Stroma versus tumour epithelium in human pancreatic ductal adenocarcinoma, by laser microdissection [1-259 of 1299]

Matched stromal and cancer epithelial areas were cut by laser capture microdissection from frozen sections of resected human pancreatic ductal adenocarcinoma and compared by label-free mass spectrometry. Both compartments come from the same tumours, so the comparison contrasts the desmoplastic stroma with the malignant ductal cells.

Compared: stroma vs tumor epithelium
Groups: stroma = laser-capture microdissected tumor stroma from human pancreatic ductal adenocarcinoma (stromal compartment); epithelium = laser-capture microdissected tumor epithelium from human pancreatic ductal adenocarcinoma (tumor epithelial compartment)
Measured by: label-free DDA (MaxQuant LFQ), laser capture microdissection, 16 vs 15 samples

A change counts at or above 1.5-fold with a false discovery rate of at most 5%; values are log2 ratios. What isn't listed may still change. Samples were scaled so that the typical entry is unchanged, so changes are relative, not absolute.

Of 2617 proteins tested, 704 were higher and 595 lower in “stroma” than in “epithelium”.

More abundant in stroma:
THBS1: +5.5, 16/16 agree; MXRA5: +5.3, 15/15 agree; LTBP2: +5.3, 16/16 agree; SYNPO2: +5.1, 15/15 agree; OGN: +5.1, 16/16 agree; THBS2: +5.0, 14/16 agree; LTBP1: +5.0, 16/16 agree; COL12A1: +4.9, 16/16 agree; COL14A1: +4.9, 16/16 agree; FBLN2: +4.8, 16/16 agree; CNN1: +4.7, 16/16 agree; EFEMP2: +4.7, 16/16 agree; PGM5: +4.6, 11/11 agree; DCN: +4.5, 16/16 agree; EFEMP1: +4.4, 16/16 agree; COMP: +4.4, 15/16 agree; FN1: +4.4, 16/16 agree; AEBP1: +4.4, 16/16 agree; FBN1: +4.3, 16/16 agree; PRELP: +4.2, 16/16 agree; DES: +4.2, 11/15 agree; HSPB6: +4.2, 14/14 agree; FBLN1: +4.2, 16/16 agree; ITIH1: +4.1, 16/16 agree; TGFBI: +4.1, 16/16 agree; DPT: +4.1, 16/16 agree.
AMBP: +4.0, 16/16 agree; FLNC: +4.0, 15/16 agree; MYH11: +4.0, 16/16 agree; LMOD1: +4.0, 16/16 agree; COL1A1: +4.0, 16/16 agree; POSTN: +3.9, 16/16 agree; F13A1: +3.9, 16/16 agree; C1R: +3.9, 16/16 agree; OLFML3: +3.9, 16/16 agree; ITIH3: +3.9, 16/16 agree; ASPN: +3.8, 16/16 agree; COL6A1: +3.8, 16/16 agree; COL6A3: +3.8, 16/16 agree; BGN: +3.8, 16/16 agree; PALLD/MYPN: +3.8, 16/16 agree; FBLN5: +3.8, 16/16 agree; LUM: +3.8, 16/16 agree; EMILIN1: +3.7, 16/16 agree; EPX: +3.7, 11/12 agree; C5: +3.7, 16/16 agree; MYL9: +3.7, 16/16 agree; C7: +3.7, 16/16 agree; ITIH2: +3.7, 16/16 agree; TNC: +3.7, 16/16 agree; ACTA2: +3.7, 16/16 agree; COL1A2: +3.6, 16/16 agree.
OLFML1: +3.6, 16/16 agree; C1QC: +3.6, 16/16 agree; COL6A2: +3.6, 16/16 agree; MFAP2: +3.6, 16/16 agree; SERPINF1: +3.6, 16/16 agree; MYH10: +3.6, 16/16 agree; AOC3/AOC2: +3.6, 16/16 agree; COL3A1: +3.5, 16/16 agree; CILP: +3.5, 13/13 agree; SORBS1: +3.5, 16/16 agree; THY1: +3.5, 16/16 agree; HP: +3.5, 16/16 agree; C1QB: +3.5, 16/16 agree; TNXB/TNXA: +3.5, 13/14 agree; AGT: +3.5, 16/16 agree; FGA: +3.4, 16/16 agree; COL5A2: +3.4, 16/16 agree; CCDC80: +3.4, 15/15 agree; TPM2: +3.4, 16/16 agree; RPL3L: +3.4, 13/13 agree; COL8A1: +3.4, 16/16 agree; CALD1: +3.4, 16/16 agree; NEXN: +3.4, 16/16 agree; CLEC3B: +3.4, 16/16 agree; VCAN: +3.4, 16/16 agree; CNN3: +3.4, 16/16 agree.
SERPIND1: +3.3, 15/15 agree; LOX: +3.3, 15/15 agree; AFM: +3.3, 16/16 agree; SRPX2: +3.3, 14/14 agree; PDLIM3: +3.3, 16/16 agree; PODN: +3.3, 16/16 agree; SPON1: +3.3, 16/16 agree; THBS4: +3.3, 11/11 agree; C8B: +3.3, 16/16 agree; FGB: +3.3, 16/16 agree; CAVIN3: +3.2, 16/16 agree; FMOD: +3.2, 16/16 agree; IGLV1-47: +3.2, 9/9 agree; TPM1: +3.2, 16/16 agree; TAGLN: +3.2, 16/16 agree; VTN: +3.2, 16/16 agree; MMP2: +3.2, 16/16 agree; CFH/CFHR3: +3.2, 16/16 agree; C4B: +3.2, 16/16 agree; COL5A1: +3.1, 16/16 agree; DPYSL3/DPYS: +3.1, 16/16 agree; A2M: +3.1, 16/16 agree; CFB: +3.1, 16/16 agree; ITIH4: +3.1, 16/16 agree; MFGE8: +3.1, 16/16 agree; CMA1: +3.1, 13/13 agree.
FHL1: +3.1, 12/12 agree; MAP1B: +3.1, 16/16 agree; C8G: +3.1, 16/16 agree; C2: +3.1, 16/16 agree; AKAP12: +3.1, 16/16 agree; CTHRC1: +3.1, 15/15 agree; CAVIN1: +3.1, 16/16 agree; SERPING1: +3.0, 16/16 agree; IGKC: +3.0, 16/16 agree; C1S: +3.0, 16/16 agree; MFAP5: +3.0, 15/15 agree; OMD: +3.0, 14/14 agree; IGLC3/IGLC2/IGLC6: +3.0, 16/16 agree; C9: +3.0, 16/16 agree; HSPG2: +3.0, 16/16 agree; ISLR: +3.0, 15/15 agree; GC: +3.0, 16/16 agree; APCS: +3.0, 16/16 agree; TNS1: +3.0, 16/16 agree; SPARC: +3.0, 16/16 agree; LTBP3: +2.9, 13/13 agree; C8A: +2.9, 16/16 agree; LTBP4: +2.9, 13/14 agree; Immunoglobulin kappa light chain (P0DOX7): +2.9, 16/16 agree.

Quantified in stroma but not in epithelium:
HMCN1: 14/16 replicates; CPZ: 13/16 replicates; SRPX: 14/16 replicates.

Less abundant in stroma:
EPPK1: -5.4, 10/10 agree; PPL: -5.1, 12/12 agree; AGR2: -5.1, 13/13 agree; CDH1: -5.0, 2/2 agree; KRT7: -4.8, 16/16 agree; ANXA10: -4.3, 5/5 agree; DSG2: -4.3, 10/10 agree; KRT8: -4.3, 16/16 agree; KRT19: -4.2, 16/16 agree; ATP1B1: -4.2, 10/10 agree; SLC12A2/SLC12A1: -4.1, 2/2 agree; DMBT1: -4.1, 5/5 agree; SYNGR2: -4.1, 8/8 agree; ITGB4: -4.1, 5/5 agree; LGALS4: -3.9, 16/16 agree; GPD2: -3.9, 7/7 agree; GALNT7: -3.8, 2/2 agree; GOLGB1: -3.8, 13/13 agree; CTSE: -3.7, 5/5 agree; KRT18: -3.6, 16/16 agree; CYP2S1: -3.6, 2/2 agree; CKMT1A: -3.6, 3/3 agree; MUC5AC: -3.6, 6/7 agree; LRBA: -3.4, 4/4 agree.
POF1B: -3.4, 7/7 agree; OCIAD2: -3.2, 5/5 agree; GOLM1: -3.1, 6/6 agree; PDXDC1/PDXDC2P: -3.1, 9/9 agree; IARS2: -3.1, 12/12 agree; ASS1: -3.0, 15/16 agree; TJP2: -3.0, 3/3 agree; SYNE2: -2.9, 6/7 agree; IQGAP2: -2.9, 15/15 agree; CEACAM5: -2.8, 5/5 agree; SNRNP200: -2.8, 16/16 agree; LETM1: -2.7, 11/11 agree; KIF13B: -2.7, 11/11 agree; ABCD3: -2.7, 3/3 agree; TPR: -2.7, 16/16 agree; SUPT16H: -2.6, 12/12 agree; PLS1: -2.6, 8/8 agree; AFG3L2: -2.6, 12/12 agree; GPRC5A: -2.6, 5/5 agree; MYO6: -2.6, 16/16 agree; ITGA6: -2.5, 4/4 agree; RAB3D: -2.5, 7/7 agree; TPD52: -2.5, 10/10 agree; MX1: -2.5, 13/14 agree.
TRAP1: -2.5, 7/7 agree; AHNAK2: -2.5, 13/14 agree; GMDS: -2.5, 11/11 agree; CD2AP: -2.5, 10/10 agree; ANXA4: -2.5, 16/16 agree; SF3B1: -2.5, 16/16 agree; TST: -2.4, 15/15 agree; NOP58: -2.4, 12/12 agree; SFN: -2.4, 6/6 agree; CMAS: -2.4, 14/14 agree; HK2: -2.4, 8/8 agree; ACOX1: -2.4, 10/10 agree; MCCC2: -2.4, 4/4 agree; ERO1A: -2.4, 16/16 agree; RNF213: -2.3, 12/12 agree; SMC3: -2.3, 15/15 agree; SSRP1: -2.3, 15/15 agree; LONP1: -2.3, 15/15 agree; GTF2I/GTF2IRD2/GTF2IRD2B: -2.3, 10/10 agree; LMO7: -2.3, 13/13 agree; SLC25A24: -2.2, 16/16 agree; PCK2/PCK1: -2.2, 14/15 agree; ADAR: -2.2, 9/9 agree; GCN1: -2.2, 16/16 agree.
PSPC1: -2.2, 9/9 agree; TM9SF3: -2.2, 16/16 agree; ALDH3A2: -2.2, 7/7 agree; SRP68: -2.2, 14/14 agree; RANBP2: -2.2, 12/12 agree; GFPT1: -2.2, 15/15 agree; CEACAM6: -2.2, 7/7 agree; PARP1: -2.2, 16/16 agree; FLOT1: -2.1, 14/14 agree; DDX21: -2.1, 9/9 agree; TM9SF2: -2.1, 16/16 agree; MGST2: -2.1, 6/6 agree; HTATIP2: -2.1, 3/3 agree; ACBD3: -2.1, 12/12 agree; SMARCA5: -2.1, 11/11 agree; PUF60: -2.1, 13/13 agree; PRPF8: -2.1, 16/16 agree; FBL: -2.1, 16/16 agree; CTNNA1/CTNNA2/CTNNA3: -2.1, 16/16 agree; RAD50: -2.1, 14/14 agree; CTNND1: -2.1, 16/16 agree; ANXA3: -2.1, 16/16 agree; C1QBP: -2.1, 11/11 agree; NQO1: -2.0, 10/10 agree.
CPT2: -2.0, 12/12 agree; DDX42: -2.0, 9/9 agree; GDA: -2.0, 4/4 agree; TOP1/TOP1MT: -2.0, 7/7 agree; TJP1: -2.0, 11/11 agree; RALY: -2.0, 15/15 agree; AIFM1: -2.0, 15/15 agree; TOMM70: -2.0, 10/10 agree; ADAM10: -2.0, 8/8 agree; PARP4: -2.0, 12/12 agree; FKBP4: -2.0, 16/16 agree; VIL1: -2.0, 2/2 agree; IVD: -2.0, 12/12 agree; HIBCH: -2.0, 15/15 agree; INF2: -1.9, 15/15 agree; CCAR2: -1.9, 14/14 agree; AGPS: -1.9, 5/5 agree; OPA1: -1.9, 13/13 agree; TECR: -1.9, 11/11 agree; ACIN1: -1.9, 6/6 agree; UQCRB: -1.9, 16/16 agree; NSUN2: -1.9, 5/5 agree; DHX15: -1.9, 16/16 agree; DIAPH1: -1.9, 13/13 agree.
SCCPDH: -1.9, 8/8 agree; FLOT2: -1.9, 10/10 agree; CYC1: -1.9, 14/14 agree; ASL: -1.9, 13/13 agree; LRPPRC: -1.9, 16/16 agree; PON2: -1.9, 3/3 agree; COX7A2: -1.8, 16/16 agree; SQOR: -1.8, 16/16 agree.

Proteins higher in stroma include matrix components and TGF-beta-binding proteins (thrombospondins 1 and 2, LTBP1 and LTBP2, collagens XII and XIV, decorin), as well as smooth muscle proteins such as desmin, myosin-11 and calponin-1 from myofibroblasts and vessel walls. Proteins lower in stroma are epithelial adhesion and cytoskeletal proteins (E-cadherin, desmoglein-2, keratins 7, 8 and 19) and secretory markers such as AGR2 and mucin-5AC. Some plasma proteins, such as inter-alpha-trypsin inhibitor H1 and AMBP, are also higher in stroma, reflecting interstitial fluid.